Heat shock 70 kDa protein 1-like (HSPA1L) in Bos taurus [P0CB32]

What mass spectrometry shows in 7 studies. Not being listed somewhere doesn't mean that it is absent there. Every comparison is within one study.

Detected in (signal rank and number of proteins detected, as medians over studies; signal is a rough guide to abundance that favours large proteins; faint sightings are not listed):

sperm; #120 of 1700 (3 studies, 90 to 120)
sour cream (microbial community with Bos taurus); #200 of 400 (1 study)
skeletal muscle; #390 of 940 (1 study)
myoblasts; #1500 of 4800 (1 study)
MDBK cells (Bos taurus with Caprine alphaherpesvirus 1); #1600 of 3100 (1 study)
MDBK cells; #1700 of 3100 (1 study)

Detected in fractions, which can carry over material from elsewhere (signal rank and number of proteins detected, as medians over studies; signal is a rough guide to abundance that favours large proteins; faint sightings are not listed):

seminal plasma, extracellular vesicles; #110 of 1800 (1 study)

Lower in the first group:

primary bovine myoblast lines derived from skeletal muscle and expanded in culture | conventional differentiation medium vs undifferentiated myoblasts in myoblast medium | 1.4-fold (n=2)